## Tyr-C4:0

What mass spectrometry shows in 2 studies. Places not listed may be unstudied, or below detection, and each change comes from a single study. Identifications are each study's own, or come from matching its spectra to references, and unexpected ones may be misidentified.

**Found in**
feces (Homo sapiens)	1 study
feces (microbial community with Canis lupus)	1 study
feces (microbial community with Panthera leo)	1 study
feces (microbial community with Panthera pardus)	1 study
feces (microbial community with Panthera tigris)	1 study
feces (microbial community with Varecia variegata)	1 study